Chlorocebus sabaeus TMOD3 (Tropomodulin 3)

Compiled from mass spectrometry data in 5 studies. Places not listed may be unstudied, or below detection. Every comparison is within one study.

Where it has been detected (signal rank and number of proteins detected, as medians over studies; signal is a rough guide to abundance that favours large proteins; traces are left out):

COS-7 cells [#1200 of 7900 (1 study)]
Vero E6 cells [#1000 of 5100 (2 studies, 570 to 1400)]
Vero E6 cells (Chlorocebus sabaeus with Severe acute respiratory syndrome coronavirus 2) [#940 of 4300 (4 studies, 580 to 1700)]